Title: ATP-dependent RNA helicase MSS116, mitochondrial (MSS116) in Candida albicans [Q5APM7]

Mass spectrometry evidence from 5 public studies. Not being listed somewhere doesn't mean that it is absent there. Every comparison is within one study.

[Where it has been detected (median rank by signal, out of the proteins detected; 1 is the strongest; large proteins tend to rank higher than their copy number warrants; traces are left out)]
- cultured cells: no. 870 of 3600 (3 studies, 550 to 1300)
- bone marrow-derived macrophages (Mus musculus with Candida albicans): no. 4700 of 9300 (1 study)

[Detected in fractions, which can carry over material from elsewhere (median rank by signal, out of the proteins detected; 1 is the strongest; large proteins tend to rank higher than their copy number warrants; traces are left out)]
- cultured cells, mitochondria: no. 210 of 2000 (1 study)